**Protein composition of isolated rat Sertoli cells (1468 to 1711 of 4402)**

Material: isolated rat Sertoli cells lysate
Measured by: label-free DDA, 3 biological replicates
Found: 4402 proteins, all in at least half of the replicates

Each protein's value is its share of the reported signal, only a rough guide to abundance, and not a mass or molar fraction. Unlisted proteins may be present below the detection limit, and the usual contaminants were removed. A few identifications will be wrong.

Atp6v1g1 – V-type proton ATPase subunit G | 91 ppm
Dtna – Dystrobrevin | 91 ppm
Snx12 – Sorting nexin 12 | 91 ppm
Sf3b1 – Splicing factor 3b, subunit 1 | 91 ppm
Ppp1r12c – Protein phosphatase 1, regulatory subunit 12C | 90 ppm
A0A0G2JZJ9 – Uncharacterized protein | 90 ppm
Rasa1 – Ras GTPase-activating protein 1 | 90 ppm
Yap1 – Transcriptional coactivator YAP1 | 90 ppm
Tm9sf3 – Transmembrane 9 superfamily member | 90 ppm
Surf4 – Surfeit locus protein 1 | 90 ppm
Scarb2 – Lysosome membrane protein 2 | 90 ppm
Vps26b – Similar to Vacuolar protein sorting 26 homolog (VPS26 protein homolog), isoform CRA_a | 89 ppm
Slc25a4 – ADP/ATP translocase 1 | 89 ppm
Crybg3 – Crystallin beta-gamma domain-containing 3 | 89 ppm
LOC100911847 – 40S ribosomal protein S14-like | 89 ppm
Rtn4ip1 – Reticulon 4 interacting protein 1 | 89 ppm
Dnaja2 – DnaJ (Hsp40) homolog, subfamily A, member 2 | 89 ppm
Cisd2 – CDGSH iron sulfur domain 2 | 89 ppm
Map2k4 – Mitogen-activated protein kinase kinase 4 | 88 ppm
Usp8 – Ubiquitin specific protease 8 (Predicted) | 88 ppm
Dhtkd1 – 2-oxoadipate dehydrogenase complex component E1 | 88 ppm
Magt1 – Magnesium transporter protein 1 | 88 ppm
Myh7b – Myosin heavy chain 7B | 88 ppm
Cct6b – Chaperonin containing Tcp1, subunit 6B (Zeta 2) | 88 ppm
Erlin1 – ER lipid raft associated 1 | 88 ppm
Eftud2 – Elongation factor Tu GTP-binding domain-containing 2 | 88 ppm
Copz1 – Coatomer protein complex, subunit zeta 1 | 88 ppm
Clic4 – Chloride intracellular channel protein | 88 ppm
Cops7a – COP9 signalosome subunit 7A | 87 ppm
Fam210b – Family with sequence similarity 210, member B | 87 ppm
Ciapin1 – Anamorsin | 87 ppm
Inf2 – Uncharacterized protein | 87 ppm
Gemin4 – Gem (nuclear organelle)-associated protein 4 | 87 ppm
Akap9 – A-kinase-anchoring protein 9 | 87 ppm
Tcea1 – Transcription elongation factor A protein 1 | 87 ppm
Glt8d1 – Glycosyltransferase 8 domain-containing protein 1 | 87 ppm
Rps6ka3 – Ribosomal protein S6 kinase | 87 ppm
Ilf3 – Interleukin enhancer-binding factor 3 | 87 ppm
Rragc – Ras-related GTP binding C | 87 ppm
Phpt1 – Phosphohistidine phosphatase 1 | 87 ppm
Sgta – Small glutamine-rich tetratricopeptide repeat-containing protein alpha | 86 ppm
Ptges3 – Ptges3 protein | 86 ppm
Nup210l – Nucleoporin 210-like | 86 ppm
Hsd17b8 – (3R)-3-hydroxyacyl-CoA dehydrogenase | 86 ppm
Eif4a2 – Eukaryotic initiation factor 4A-II | 86 ppm
Kank1 – KN motif and ankyrin repeat domains 1 | 85 ppm
Emc3 – ER membrane protein complex subunit 3 | 85 ppm
Ralgapa2 – Ral GTPase-activating protein subunit alpha-2 | 85 ppm
Alyref – Aly/REF export factor | 85 ppm
Hm13 – Histocompatibility 13 (Predicted), isoform CRA_d | 85 ppm
Golga5 – Golgi autoantigen, golgin subfamily a, 5, isoform CRA_a | 85 ppm
Nmes1 – Normal mucosa of esophagus-specific gene 1 protein | 85 ppm
Tmem33 – Transmembrane protein 33 | 85 ppm
Ubqln1 – Ubiquilin 1, isoform CRA_a | 85 ppm
LOC683961 – Similar to ribosomal protein S13 | 84 ppm
Itfg1 – Itfg1 protein | 84 ppm
Pdcd4 – Programmed cell death 4 | 84 ppm
Gda – Guanine deaminase | 84 ppm
Plbd1 – Phospholipase B-like 1 | 84 ppm
OSCP1 – Organic solute carrier protein 1 | 84 ppm
Smarca5 – SWI/SNF related, matrix associated, actin dependent regulator of chromatin, subfamily a, member 5 (Predicted), isoform CRA_a | 84 ppm
Glg1 – Golgi apparatus protein 1 | 84 ppm
Akr1b7 – Aldo-keto reductase family 1 member B7 | 84 ppm
Efr3a – EFR3 homolog A | 84 ppm
Cdc5l – CDC5 cell division cycle 5-like (S. pombe) | 84 ppm
Mdn1 – Midasin AAA ATPase 1 | 84 ppm
Gss – Glutathione synthetase | 84 ppm
Ppp3ca – Protein phosphatase 3 catalytic subunit alpha | 83 ppm
Reps2 – Uncharacterized protein | 83 ppm
Akr1e2 – 1,5-anhydro-D-fructose reductase | 83 ppm
Rhog – Ras homolog family member G | 83 ppm
Tmf1 – RCG56136, isoform CRA_a | 83 ppm
Prkaca – Protein kinase, cAMP-dependent, catalytic, alpha | 83 ppm
Trip13 – Pachytene checkpoint protein 2 homolog | 83 ppm
Htt – Huntingtin | 83 ppm
Scml2 – Sex comb on midleg-like 2 (Drosophila) | 83 ppm
Taf7l – TATA-box-binding protein-associated factor 7-like | 83 ppm
Chmp4b – Charged multivesicular body protein 4B | 83 ppm
Idh3g – Isocitrate dehydrogenase | 83 ppm
LOC100362366 – Small ribosomal subunit protein eS17 | 83 ppm
Supt5h – Transcription elongation factor SPT5 | 83 ppm
Sarnp – SAP domain-containing ribonucleoprotein | 82 ppm
LOC100360238 – RCG21419-like | 82 ppm
Pdxp – Pdxp protein | 82 ppm
Nudt9 – ADP-ribose pyrophosphatase, mitochondrial | 82 ppm
Otub1 – Ubiquitin thioesterase OTUB1 | 82 ppm
Lama1 – Laminin subunit alpha 1 | 82 ppm
Fus – Fused in sarcoma RNA-binding protein | 82 ppm
Armc8 – Armc8 protein | 82 ppm
Apex1 – DNA repair nuclease/redox regulator APEX1 | 81 ppm
Synm – RCG24674, isoform CRA_e | 81 ppm
Mms19 – MMS19 homolog, cytosolic iron-sulfur assembly component | 81 ppm
Man2c1 – Alpha-mannosidase | 81 ppm
Rpl22 – Large ribosomal subunit protein eL22 | 81 ppm
Ppp6c – Serine/threonine-protein phosphatase 6 catalytic subunit | 80 ppm
Rdh11 – Retinol dehydrogenase 11 (All-trans/9-cis/11-cis) | 80 ppm
Snrnp200 – U5 small nuclear ribonucleoprotein 200 kDa helicase | 80 ppm
Tex264 – Testis expressed 264 | 80 ppm
Ptpn11 – Tyrosine-protein phosphatase non-receptor type 11 | 80 ppm
Uba1y – Ubiquitin-activating enzyme, Chr Y | 80 ppm
Plekho2 – Pleckstrin homology domain-containing O2 | 80 ppm
LOC103694869 – Isochorismatase domain-containing protein 1 | 80 ppm
Pik3c3 – Phosphatidylinositol 3-kinase catalytic subunit type 3 | 79 ppm
Ccdc91 – Coiled-coil domain-containing protein 91 | 79 ppm
Ppat – Amidophosphoribosyltransferase | 79 ppm
Syap1 – Synapse associated protein 1, isoform CRA_a | 79 ppm
Zw10 – Centromere/kinetochore protein zw10 homolog | 78 ppm
Ptgr2 – Prostaglandin reductase 2 | 78 ppm
Alg5 – ALG5, dolichyl-phosphate beta-glucosyltransferase | 78 ppm
Ybx1 – Nuclease-sensitive element-binding protein 1 | 78 ppm
Slc27a3 – Solute carrier family 27 (Fatty acid transporter), member 3 (Predicted) | 78 ppm
Slc27a6 – Solute carrier family 27 (Fatty acid transporter), member 6 (Predicted) | 78 ppm
Bcap29 – B-cell receptor-associated protein 29 | 78 ppm
Gemin5 – Gem (nuclear organelle)-associated protein 5 | 78 ppm
Sf3b2 – Splicing factor 3b, subunit 2 | 78 ppm
Tpd52l2 – Tumor protein D54 | 78 ppm
Prpf19 – Pre-mRNA-processing factor 19 | 78 ppm
Papss1 – 3'-phosphoadenosine 5'-phosphosulfate synthase 1 | 77 ppm
Pfdn1 – Prefoldin 1 (Predicted) | 77 ppm
Cdkn2aip – CDKN2A-interacting protein | 77 ppm
Inha – Inhibin alpha chain | 77 ppm
Acot2 – Acyl-coenzyme A thioesterase 2, mitochondrial | 77 ppm
Gna11 – Guanine nucleotide binding protein, alpha 11 | 76 ppm
Wbp11 – WW domain-binding protein 11 | 76 ppm
Kif3b – Kinesin-like protein | 76 ppm
Bak1 – BAK protein | 76 ppm
Nelfa – Negative elongation factor complex member A | 76 ppm
Sel1l – Protein sel-1 homolog 1 | 76 ppm
Clcc1 – Chloride channel CLIC-like 1, isoform CRA_c | 76 ppm
Fah – Fumarylacetoacetase | 76 ppm
Wipf3 – WAS/WASL-interacting protein family member 3 | 76 ppm
Hmgcs1 – Hydroxymethylglutaryl-CoA synthase, cytoplasmic | 76 ppm
Nipsnap1 – 4-nitrophenylphosphatase domain and non-neuronal SNAP25-like protein homolog 1 (C. elegans), isoform CRA_b | 76 ppm
Akap2 – A-kinase anchor protein 2 | 75 ppm
Ehd2 – EH domain-containing protein 2 | 75 ppm
Msrb3 – Methionine sulfoxide reductase B3 | 75 ppm
Ccdc6 – Coiled-coil domain-containing 6 | 75 ppm
LOC100912481 – RNA-binding protein EWS | 75 ppm
Rab4b – Ras-related protein Rab-4B | 75 ppm
Gnpda1 – Glucosamine-6-phosphate isomerase | 75 ppm
Cog1 – Cog1 protein | 75 ppm
Nit1 – Nitrilase 1, isoform CRA_a | 75 ppm
Hpcal1 – Hippocalcin-like protein 1 | 74 ppm
Dock7 – Dedicator of cytokinesis 7 | 74 ppm
Rras2 – RAS related 2 | 74 ppm
Mdc1 – Mediator of DNA damage checkpoint protein 1 | 74 ppm
Golim4 – Golgi integral membrane protein 4 | 74 ppm
Acsl1 – Long-chain-fatty-acid--CoA ligase 1 | 74 ppm
Btd – Biotinidase | 74 ppm
Ndufa8 – NADH dehydrogenase [ubiquinone] 1 alpha subcomplex subunit 8 | 74 ppm
Ccdc58 – Coiled-coil domain containing 58 (Predicted), isoform CRA_c | 74 ppm
Cep131 – 5-azacytidine induced gene 1 (Predicted), isoform CRA_a | 73 ppm
Irgc – Interferon-inducible GTPase 5 | 73 ppm
Emd – Emd protein | 73 ppm
Slc44a1 – CDW92 antigen, isoform CRA_b | 73 ppm
Xpot – Exportin for tRNA | 73 ppm
Birc6 – Baculoviral IAP repeat-containing 6 | 73 ppm
Nop56 – NOP56 ribonucleoprotein | 73 ppm
Pbp2 – Phosphatidylethanolamine-binding protein 2 | 73 ppm
Arhgef2 – Rho guanine nucleotide exchange factor 2 | 73 ppm
Acsf2 – Medium-chain acyl-CoA ligase ACSF2, mitochondrial | 73 ppm
Washc1 – WASH complex subunit 1 | 73 ppm
Piwil2 – Piwi like homolog 2 (Drosophila) (Predicted) | 73 ppm
Tardbp – RCG31562, isoform CRA_c | 73 ppm
Atp6v1h – ATPase H+-transporting V1 subunit H | 73 ppm
Aamdc – Adipogenesis-associated, Mth938 domain-containing | 73 ppm
Fkbp5 – Peptidylprolyl isomerase | 73 ppm
Lactb – Lactamase, beta | 73 ppm
Acin1 – Apoptotic chromatin condensation inducer 1 | 72 ppm
Smc4 – Structural maintenance of chromosomes protein | 72 ppm
Sh3gl3 – Endophilin-A3 | 72 ppm
Capzb – F-actin-capping protein subunit beta | 72 ppm
Cast – Calpastatin | 72 ppm
Hars2 – Histidyl-tRNA synthetase 2 | 71 ppm
Anxa11 – Annexin | 71 ppm
Eif2b2 – Translation initiation factor eIF-2B subunit beta | 71 ppm
Arhgap21 – Rho GTPase-activating protein 21 | 71 ppm
Srgap2 – SLIT-ROBO Rho GTPase-activating protein 2 | 71 ppm
Ccar2 – Cell cycle and apoptosis regulator 2 | 71 ppm
Naxd – ATP-dependent (S)-NAD(P)H-hydrate dehydratase | 71 ppm
Epm2aip1 – EPM2A-interacting protein 1 | 71 ppm
Cmpk1 – UMP-CMP kinase | 71 ppm
Rps15a – Small ribosomal subunit protein uS8 | 71 ppm
Cirbp – Cold-inducible RNA-binding protein | 71 ppm
Smpd1 – Sphingomyelin phosphodiesterase | 71 ppm
Ift74 – Intraflagellar transport 74 | 71 ppm
Hspa13 – Heat shock 70 kDa protein 13 | 71 ppm
Ilf2 – Ilf2 protein | 71 ppm
Bub3 – BUB3 mitotic checkpoint protein | 71 ppm
Ndrg3 – Protein NDRG3 | 70 ppm
Bst2 – Bone marrow stromal antigen 2 | 70 ppm
RT1.A1(f) – RT1.A1(F) protein | 70 ppm
Tapbp – TAP binding protein | 70 ppm
Baiap2l1 – BAR/IMD domain-containing adapter protein 2-like 1 | 70 ppm
Aldh16a1 – Aldehyde dehydrogenase family 16 member A1 | 70 ppm
Q38PG1 – AHNAK 1 | 70 ppm
Emc8 – ER membrane protein complex subunit 8 | 70 ppm
Sars2 – Seryl-tRNA synthetase 2 (Predicted) | 70 ppm
Slc37a2 – Solute carrier family 37 member 2 | 70 ppm
Col4a2 – Collagen type IV alpha 2 chain | 70 ppm
Cnn2 – Calponin | 70 ppm
Rela – Transcription factor p65 | 70 ppm
Slc44a2 – Choline transporter-like protein 2 | 70 ppm
Ppif – Peptidyl-prolyl cis-trans isomerase F, mitochondrial | 69 ppm
Nup107 – Nuclear pore complex protein Nup107 | 69 ppm
Thbs1 – Thrombospondin 1 | 69 ppm
Prpf40a – Pre-mRNA processing factor 40 homolog A (Yeast) (Predicted) | 69 ppm
Tollip – Toll-interacting protein | 69 ppm
Gapvd1 – GTPase-activating protein and VPS9 domains 1 | 69 ppm
Mad1l1 – MAD1 mitotic arrest deficient-like 1 | 69 ppm
P97621 – Polyubiquitin | 68 ppm
Dnah1 – Dynein heavy chain 1, axonemal | 68 ppm
Cog7 – Conserved oligomeric Golgi complex subunit 7 | 68 ppm
Emc1 – ER membrane protein complex subunit 1 | 68 ppm
Dnph1 – 5-hydroxymethyl-dUMP N-hydrolase | 68 ppm
Plod3 – Multifunctional procollagen lysine hydroxylase and glycosyltransferase LH3 | 68 ppm
Fkbp10 – Peptidylprolyl isomerase | 68 ppm
Fkbp9 – Peptidyl-prolyl cis-trans isomerase FKBP9 | 68 ppm
Mthfs – 5-formyltetrahydrofolate cyclo-ligase | 68 ppm
Parp3 | 67 ppm
Dennd4c – DENN domain-containing 4C | 67 ppm
Tnfaip2 – Similar to Tumor necrosis factor, alpha-induced protein 2 (Primary response gene B94 protein), isoform CRA_a | 67 ppm
Lmcd1 – LIM and cysteine-rich domains 1 | 67 ppm
Cep72 – Centrosomal protein 72 | 67 ppm
Klc1 – Kinesin light chain 1 | 67 ppm
Snd1 – Staphylococcal nuclease domain-containing protein 1 | 67 ppm
Emc7 – ER membrane protein complex subunit 7 | 67 ppm
Chmp3 – Charged multivesicular body protein 3 | 67 ppm
Erc1 – ELKS/Rab6-interacting/CAST family member 1 | 67 ppm
Top2a – DNA topoisomerase 2 | 67 ppm
Rab31 – Ras-related protein Rab-31 | 66 ppm
Clta – Clathrin light chain | 66 ppm
Tbcd – Tubulin folding cofactor D | 66 ppm
Thrap3 – Thyroid hormone receptor-associated protein 3 | 66 ppm
Setdb1 – Histone-lysine N-methyltransferase | 66 ppm
Tmem165 – Putative divalent cation/proton antiporter TMEM165 | 66 ppm
Eif2s2 – Eukaryotic translation initiation factor 2 subunit beta | 66 ppm
Abcf2 – ATP-binding cassette subfamily F member 2 | 66 ppm
Ppp2r1b – Serine/threonine-protein phosphatase 2A 65 kDa regulatory subunit A beta isoform | 66 ppm
Plekha5 – Pleckstrin homology domain-containing A5 | 66 ppm
Bin1 – Myc box-dependent-interacting protein 1 | 66 ppm
Fam234a – Protein FAM234A | 66 ppm
Gphn – Gephyrin | 66 ppm
Fbn1 – Fibrillin 1 | 66 ppm